Phosphatidylinositol and PI(4,5)P2 molecular species in cultured embryonic mouse brain hemispheres

Brain hemispheres from embryonic day 12.5 mouse embryos were kept in culture for 24 hours with DMSO vehicle, as controls for treatment with an LPLAT11/MBOAT7 inhibitor. Phosphatidylinositol (PI) and its doubly phosphorylated derivative PI(4,5)P2 were methylated and measured species by species using supercritical fluid chromatography with targeted tandem mass spectrometry. LPLAT11 (MBOAT7) is the acyltransferase that loads arachidonic acid into PI, and PI(4,5)P2 is produced from PI4P by PI4P 5-kinases.

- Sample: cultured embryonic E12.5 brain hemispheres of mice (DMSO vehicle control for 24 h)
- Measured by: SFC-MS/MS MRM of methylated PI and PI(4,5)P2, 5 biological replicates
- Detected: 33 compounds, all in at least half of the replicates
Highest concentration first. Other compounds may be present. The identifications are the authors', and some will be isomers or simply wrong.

- PI 38:4
- PI 38:3
- PI 38:5
- PIP2 38:4
- PI 36:2
- PI 36:4
- PIP2 38:3
- PI 36:3
- PIP2 36:2
- PIP2 38:5
- PI 34:1
- PI 40:6
- PI 38:2
- PI 40:5
- PI 34:2
- PIP2 36:4
- PI 36:1
- PI 38:6
- PIP2 36:3
- PIP2 38:2
- PIP2 34:1
- PIP2 36:1
- PI 40:4
- PI 40:3
- PIP2 34:2
- PIP2 40:4
- PIP2 40:5
- PIP2 32:1
- PIP2 40:6
- PI 34:0
- PIP2 40:3
- PIP2 38:6
- PIP2 34:0

The 38:4 species, normally 18:0/20:4 with arachidonic acid, is the most abundant form of both PI and PI(4,5)P2, and 38:3 and 38:5 rank next among the PI species.